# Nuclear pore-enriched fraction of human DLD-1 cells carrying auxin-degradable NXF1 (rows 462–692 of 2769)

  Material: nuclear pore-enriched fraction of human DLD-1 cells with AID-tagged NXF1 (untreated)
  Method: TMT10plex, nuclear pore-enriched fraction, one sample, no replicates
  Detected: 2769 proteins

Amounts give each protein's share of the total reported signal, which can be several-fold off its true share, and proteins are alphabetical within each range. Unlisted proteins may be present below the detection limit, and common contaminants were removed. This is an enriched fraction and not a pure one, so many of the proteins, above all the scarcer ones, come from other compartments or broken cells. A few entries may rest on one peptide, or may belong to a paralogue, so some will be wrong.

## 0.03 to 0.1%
  ACLY, ATP-citrate synthase
  AIMP1, Aminoacyl tRNA synthase complex-interacting multifunctional protein 1
  AKAP2, A-kinase anchor protein 2
  ANAPC1, Anaphase-promoting complex subunit 1
  AP2A2, AP-2 complex subunit alpha-2
  AP2M1, AP-2 complex subunit mu
  ARHGAP32, Rho GTPase-activating protein 32
  ATXN2L, Ataxin-2-like protein
  CABIN1, Calcineurin-binding protein cabin-1
  CBX3, Chromobox protein homolog 3
  CC2D1A, Coiled-coil and C2 domain-containing protein 1A
  CDC27, Cell division cycle protein 27 homolog
  CHAF1A, Chromatin assembly factor 1 subunit A
  CHAF1B, Chromatin assembly factor 1 subunit B
  CHD3, Chromodomain-helicase-DNA-binding protein 3
  CMAS, N-acylneuraminate cytidylyltransferase
  CPSF2, Cleavage and polyadenylation specificity factor subunit 2
  CSRP2, Cysteine and glycine-rich protein 2
  CSTF3, Cleavage stimulation factor subunit 3
  CTNNA1, Catenin alpha-1
  DARS1, Aspartate--tRNA ligase, cytoplasmic
  DCTN1, Dynactin subunit 1
  DLG1, Disks large homolog 1
  DLG5, Disks large homolog 5
  DOCK7, Dedicator of cytokinesis protein 7
  DPF2, Zinc finger protein ubi-d4
  ELOA, Elongin-A
  EVPL, Envoplakin
  FIP1L1, Pre-mRNA 3'-end-processing factor FIP1
  FLOT2, Flotillin-2
  GAR1, H/ACA ribonucleoprotein complex subunit 1
  GLUD1, Glutamate dehydrogenase 1, mitochondrial
  HMGN1, Non-histone chromosomal protein HMG-14
  HP1BP3, Heterochromatin protein 1-binding protein 3
  HSP90AB1, Heat shock protein HSP 90-beta
  IMPDH2, Inosine-5'-monophosphate dehydrogenase 2
  KARS1, Lysine--tRNA ligase
  KDM5A, Lysine-specific demethylase 5A
  KRI1, Protein KRI1 homolog
  LGALS3, Galectin-3
  LLGL2, LLGL scribble cell polarity complex component 2
  LRWD1, Leucine-rich repeat and WD repeat-containing protein 1
  MARS1, Methionine--tRNA ligase, cytoplasmic
  MCM3AP, Germinal-center associated nuclear protein
  MDC1, Mediator of DNA damage checkpoint protein 1
  MED16, Mediator of RNA polymerase II transcription subunit 16
  MED17, Mediator of RNA polymerase II transcription subunit 17
  METAP1, Methionine aminopeptidase 1
  MGA, MAX gene-associated protein
  MTCL1, Microtubule cross-linking factor 1
  MYBBP1A, Myb-binding protein 1A
  MYH14, Myosin-14
  NOL6, Nucleolar protein 6
  NUP43, Nucleoporin Nup43
  NXF1, Nuclear RNA export factor 1
  PAFAH1B1, Platelet-activating factor acetylhydrolase IB subunit beta
  PARD3, Partitioning defective 3 homolog
  PATJ, InaD-like protein
  PCBP1, Poly(rC)-binding protein 1
  PDLIM5, PDZ and LIM domain protein 5
  PDLIM7, PDZ and LIM domain protein 7
  PDS5A, Sister chromatid cohesion protein PDS5 homolog A
  PLEKHA5, Pleckstrin homology domain-containing family A member 5
  PLEKHA7, Pleckstrin homology domain-containing family A member 7
  POLR2A, DNA-directed RNA polymerase II subunit RPB1
  POP1, Ribonucleases P/MRP protein subunit POP1
  PPFIA1, Liprin-alpha-1
  PPIG, Peptidyl-prolyl cis-trans isomerase G
  PRDX2, Peroxiredoxin-2
  PRP4K, Serine/threonine-protein kinase PRP4 homolog
  RAD23B, UV excision repair protein RAD23 homolog B
  RBBP4, Histone-binding protein RBBP4
  RBM27, RNA-binding protein 27
  RBM33, RNA-binding protein 33
  RBPJ, Recombining binding protein suppressor of hairless
  RDX, Radixin
  RNPS1, RNA-binding protein with serine-rich domain 1
  RPL3, Large ribosomal subunit protein uL3
  RPN1, Dolichyl-diphosphooligosaccharide--protein glycosyltransferase subunit 1
  RPS2, Small ribosomal subunit protein uS5
  RPS3A, Small ribosomal subunit protein eS1
  RRP1B, Ribosomal RNA processing protein 1 homolog B
  RSBN1L, Lysine-specific demethylase RSBN1L
  RSF1, Remodeling and spacing factor 1
  RSL1D1, Ribosomal L1 domain-containing protein 1
  RTCB, RNA-splicing ligase RtcB homolog
  SAP18, Histone deacetylase complex subunit SAP18
  SCAF11, Protein SCAF11
  SEC13, Protein SEC13 homolog
  SEPTIN8, Septin-8
  SETD1A, Histone-lysine N-methyltransferase SETD1A
  SH3BP4, SH3 domain-binding protein 4
  SLTM, SAFB-like transcription modulator
  SMARCD1, SWI/SNF-related matrix-associated actin-dependent regulator of chromatin subfamily D member 1
  SNRPA, U1 small nuclear ribonucleoprotein A
  SNRPC, U1 small nuclear ribonucleoprotein C
  SORBS2, Sorbin and SH3 domain-containing protein 2
  SPECC1, Cytospin-B
  SPECC1L, Cytospin-A
  SREK1, Splicing regulatory glutamine/lysine-rich protein 1
  STAG1, Cohesin subunit SA-1
  SUN1, SUN domain-containing protein 1
  TAF1, Transcription initiation factor TFIID subunit 1
  TAF5, Transcription initiation factor TFIID subunit 5
  TAF6, Transcription initiation factor TFIID subunit 6
  THOC6, THO complex subunit 6
  TMEM209, Transmembrane protein 209
  TUBB4B, Tubulin beta-4B chain
  TXLNA, Alpha-taxilin
  U2AF2, Splicing factor U2AF 65 kDa subunit
  UBAP2L, Ubiquitin-associated protein 2-like
  UTP25, U3 small nucleolar RNA-associated protein 25 homolog
  VIRMA, Protein virilizer homolog
  WIZ, Protein Wiz
  WTAP, Pre-mRNA-splicing regulator WTAP
  YARS1, Tyrosine--tRNA ligase, cytoplasmic
  ZMYM3, Zinc finger MYM-type protein 3
  ZNF185, Zinc finger protein 185
  ZNF207, BUB3-interacting and GLEBS motif-containing protein ZNF207
  ZNF592, Zinc finger protein 592

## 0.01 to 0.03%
  AAAS, Aladin
  ABLIM1, Actin-binding LIM protein 1
  AFF4, AF4/FMR2 family member 4
  AP2A1, AP-2 complex subunit alpha-1
  ARGLU1, Arginine and glutamate-rich protein 1
  ARPC5, Actin-related protein 2/3 complex subunit 5
  CBX8, Chromobox protein homolog 8
  CCT4, T-complex protein 1 subunit delta
  CD59, CD59 glycoprotein
  CDC40, Pre-mRNA-processing factor 17
  CHD7, Chromodomain-helicase-DNA-binding protein 7
  CROCC, Rootletin
  CTDSPL2, CTD small phosphatase-like protein 2
  CTNNB1, Catenin beta-1
  DDX47, Probable ATP-dependent RNA helicase DDX47
  DENR, Density-regulated protein
  DIP2B, Disco-interacting protein 2 homolog B
  DNAJA3, DnaJ homolog subfamily A member 3, mitochondrial
  DNAJC2, DnaJ homolog subfamily C member 2
  DNTTIP2, Deoxynucleotidyltransferase terminal-interacting protein 2
  DOCK6, Dedicator of cytokinesis protein 6
  DST, Dystonin
  EEF1G, Elongation factor 1-gamma
  EHMT1, Histone-lysine N-methyltransferase EHMT1
  EIF2S1, Eukaryotic translation initiation factor 2 subunit 1
  EIF3A, Eukaryotic translation initiation factor 3 subunit A
  EIF5A, Eukaryotic translation initiation factor 5A-1
  EMG1, Ribosomal RNA small subunit methyltransferase NEP1
  ENAH, Protein enabled homolog
  EPCAM, Epithelial cell adhesion molecule
  ERCC2, General transcription and DNA repair factor IIH helicase subunit XPD
  ESF1, ESF1 homolog
  EZH2, Histone-lysine N-methyltransferase EZH2
  FRG1, Protein FRG1
  GDF15, Growth/differentiation factor 15
  GLIPR2, Golgi-associated plant pathogenesis-related protein 1
  HDLBP, Vigilin
  HELLS, Lymphoid-specific helicase
  HIRA, Protein HIRA
  HMMR, Hyaluronan mediated motility receptor
  HSP90AA1, Heat shock protein HSP 90-alpha
  HSPA14, Heat shock 70 kDa protein 14
  HSPB1, Heat shock protein beta-1
  IMMT, MICOS complex subunit MIC60
  ITPRID2, Protein ITPRID2
  KDM1B, Lysine-specific histone demethylase 2
  KIF5B, Kinesin-1 heavy chain
  KIFC1, Kinesin-like protein KIFC1
  LEO1, RNA polymerase-associated protein LEO1
  LSR, Lipolysis-stimulated lipoprotein receptor
  LUC7L2, Putative RNA-binding protein Luc7-like 2
  MAGI1, Membrane-associated guanylate kinase, WW and PDZ domain-containing protein 1
  MAP1S, Microtubule-associated protein 1S
  MAP7, Ensconsin
  MED13, Mediator of RNA polymerase II transcription subunit 13
  MED13L, Mediator of RNA polymerase II transcription subunit 13-like
  MED23, Mediator of RNA polymerase II transcription subunit 23
  MFAP1, Microfibrillar-associated protein 1
  MLLT3, Protein AF-9
  MSH3, DNA mismatch repair protein Msh3
  MTDH, Protein LYRIC
  MTUS1, Microtubule-associated tumor suppressor 1
  MYL12B, Myosin regulatory light chain 12B
  MYL6, Myosin light polypeptide 6
  NDC1, Nucleoporin NDC1
  NFRKB, Nuclear factor related to kappa-B-binding protein
  NHERF2, Na(+)/H(+) exchange regulatory cofactor NHE-RF2
  NOC2L, Nucleolar complex protein 2 homolog
  NOS1AP, Carboxyl-terminal PDZ ligand of neuronal nitric oxide synthase protein
  NUFIP2, FMR1-interacting protein NUFIP2
  OCLN, Occludin
  ORC3, Origin recognition complex subunit 3
  PABPC1, Polyadenylate-binding protein 1
  PKP4, Plakophilin-4
  PNPT1, Polyribonucleotide nucleotidyltransferase 1, mitochondrial
  POLDIP3, Polymerase delta-interacting protein 3
  PPIA, Peptidyl-prolyl cis-trans isomerase A
  PRPF3, U4/U6 small nuclear ribonucleoprotein Prp3
  PRRC2C, Protein PRRC2C
  PWP1, Periodic tryptophan protein 1 homolog
  RACGAP1, Rac GTPase-activating protein 1
  RCL1, RNA 3'-terminal phosphate cyclase-like protein
  RFC2, Replication factor C subunit 2
  RGPD5, RANBP2-like and GRIP domain-containing protein 5/6
  RING1, E3 ubiquitin-protein ligase RING1
  RPA1, Replication protein A 70 kDa DNA-binding subunit
  RPSA, Small ribosomal subunit protein uS2
  RREB1, Ras-responsive element-binding protein 1
  RRP8, Ribosomal RNA-processing protein 8
  RSRC2, Arginine/serine-rich coiled-coil protein 2
  RUNX2, Runt-related transcription factor 2
  SHROOM3, Protein Shroom3
  SIPA1L3, Signal-induced proliferation-associated 1-like protein 3
  SRCAP, Helicase SRCAP
  SRSF1, Serine/arginine-rich splicing factor 1
  SSBP1, Single-stranded DNA-binding protein, mitochondrial
  TAF4, Transcription initiation factor TFIID subunit 4
  TAX1BP1, Tax1-binding protein 1
  TGFBI, Transforming growth factor-beta-induced protein ig-h3
  TRIOBP, TRIO and F-actin-binding protein
  U2SURP, U2 snRNP-associated SURP motif-containing protein
  UBN1, Ubinuclein-1
  VDAC2, Non-selective voltage-gated ion channel VDAC2
  VILL, Villin-like protein
  WDR89, WD repeat-containing protein 89
  WIPF2, WAS/WASL-interacting protein family member 2
  YEATS2, YEATS domain-containing protein 2
  YTHDC2, 3'-5' RNA helicase YTHDC2
  YY1, Transcriptional repressor protein YY1
  ZC3H14, Zinc finger CCCH domain-containing protein 14
  ZC3HAV1, Zinc finger CCCH-type antiviral protein 1